== similar to Histone H1.2 (H1 VAR.1) (H1c) (LOC684828), Rattus norvegicus [ENSRNOP00000065338] ==

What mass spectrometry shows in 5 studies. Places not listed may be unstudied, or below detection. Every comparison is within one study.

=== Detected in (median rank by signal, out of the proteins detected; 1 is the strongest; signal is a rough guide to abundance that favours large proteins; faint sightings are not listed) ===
* R28 cells [rank 110 of 4200 (1 study)]
* right atrium [rank 620 of 5700 (1 study)]
* left atrium [rank 630 of 5600 (1 study)]
* left ventricle [rank 800 of 5400 (1 study)]
* oligodendrocyte precursor cells [rank 940 of 3400 (1 study)]
* right ventricle [rank 1200 of 5300 (1 study)]
* cardiomyocytes [rank 1700 of 5500 (1 study)]
* neurointermediate lobe of pituitary [rank 3200 of 7800 (1 study)]

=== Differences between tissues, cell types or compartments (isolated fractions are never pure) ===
* heart tissue of rats | right atrium vs right ventricle | 2.5x higher (n=3)